PE 19:0_18:1

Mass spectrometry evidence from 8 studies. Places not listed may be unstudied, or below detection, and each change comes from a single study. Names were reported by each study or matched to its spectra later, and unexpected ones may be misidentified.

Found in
- basal ganglia (Mus musculus)  2 studies
- cerebellum (Mus musculus)  2 studies
- cerebral cortex (Mus musculus)  2 studies
- hippocampus (Mus musculus)  2 studies
- hypothalamus (Mus musculus)  2 studies
- medulla (Mus musculus)  2 studies
- midbrain (Mus musculus)  2 studies
- olfactory bulb (Mus musculus)  2 studies
- pons (Mus musculus)  2 studies
- thalamus (Mus musculus)  2 studies
- skeletal muscle (Danio rerio)  1 study
- whole body (Haemonchus contortus)  1 study
- MIA PaCa-2 cells (Homo sapiens)  1 study
- RCC4 cells (Homo sapiens)  1 study
- adrenal gland (Mus musculus)  1 study

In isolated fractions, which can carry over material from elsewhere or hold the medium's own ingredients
- heart, mitochondria (Mus musculus)  1 study